# tagH, Teichoic acids export ATP-binding protein TagH, Staphylococcus aureus

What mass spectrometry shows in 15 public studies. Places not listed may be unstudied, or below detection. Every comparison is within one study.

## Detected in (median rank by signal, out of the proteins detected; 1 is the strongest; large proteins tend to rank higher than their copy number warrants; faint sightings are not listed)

  cultured cells: rank 620 of 1400 (15 studies, middle half 400 to 700)

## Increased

  growth in milk vs growth on BHI [Staphylococcus aureus JE2 (MRSA) cultures grown on agar]: 1.6-fold (n=5)
  growth in milk vs growth on bovine serum [Staphylococcus aureus JE2 (MRSA) cultures grown on agar]: 1.7-fold (n=5)

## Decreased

  16 h vs 3 h of growth [cells of Staphylococcus aureus USA300 LAC grown in TSB]: 1.7-fold (n=4)